## cul-2 – Cullin-2, Caenorhabditis elegans [Q17390]

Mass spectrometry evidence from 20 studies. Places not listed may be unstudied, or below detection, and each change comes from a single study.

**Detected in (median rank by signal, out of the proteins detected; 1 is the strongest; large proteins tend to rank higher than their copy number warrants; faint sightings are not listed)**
- young adult	rank 1400 of 5200 (2 studies, 800 to 2100)
- larva	rank 1400 of 3300 (1 study)
- whole animal	rank 1800 of 5000 (3 studies, 1500 to 2000)
- embryo	rank 1200 of 1900 (1 study)
- L4 larva	rank 2300 of 6000 (1 study)
- whole organism	rank 2000 of 4500 (5 studies, 2000 to 2400)
- dauer larva	rank 1800 of 3100 (1 study)
- whole body	rank 3100 of 5200 (5 studies, 1800 to 3400)

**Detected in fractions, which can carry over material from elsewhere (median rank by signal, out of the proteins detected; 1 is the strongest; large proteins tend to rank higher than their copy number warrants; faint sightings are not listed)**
- whole animal, polysomes	rank 500 of 2900 (1 study)

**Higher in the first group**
- added Sip1 vs no added chaperone, in insoluble fraction of lysate from non-synchronized hsp-17 deletion Caenorhabditis elegans heated at 37 °C: 1.7-fold (n=4)
- day 15 vs day 1 of adulthood, wild type, in whole adult C. elegans worms: 1.8-fold (n=4)

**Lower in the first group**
- added Sip1 vs no added chaperone, in soluble fraction of lysate from non-synchronized hsp-17 deletion Caenorhabditis elegans heated at 37 °C: 2.9-fold (n=4)

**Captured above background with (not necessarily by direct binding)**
- UNC-45-miniTurbo proximity labelling vs muscle cytosolic TurboID, in streptavidin pull-downs from young adult Caenorhabditis elegans with transgenes expressed in body wall muscle: quantified only in UNC-45 miniTurbo (n=5)